# Oprl1, Nociceptin receptor, Mus musculus

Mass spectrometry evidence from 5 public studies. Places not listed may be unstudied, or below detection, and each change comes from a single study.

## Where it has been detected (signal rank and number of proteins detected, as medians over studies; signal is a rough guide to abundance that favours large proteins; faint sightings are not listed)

brain [no. 4300 of 8000 (2 studies, 1600 to 7000)]
prefrontal cortex [no. 4500 of 6400 (1 study)]

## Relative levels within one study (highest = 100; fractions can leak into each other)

brain 100, kidney 36, liver 18

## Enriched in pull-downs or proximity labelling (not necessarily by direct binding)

biotinylated proteins captured from hippocampal CA1 pyramidal neurons of mice | PSD95 intrabody-TurboID vs control TurboID, AppNL-G-F mice, 1 month | quantified only in APP 1m PSD95 (n=4)

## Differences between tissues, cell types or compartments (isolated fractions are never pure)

Mus musculus | kidney vs brain | 2.8x lower (n=2)
Mus musculus | liver vs brain | 5.5x lower (n=2)

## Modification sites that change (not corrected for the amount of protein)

S343 phosphorylation (P35377): cultured hippocampal neurons from mouse embryos (DIV21) | high KCl (56 mM, 5 min) vs low KCl (5.6 mM, 5 min) | 1.6x higher (n=4)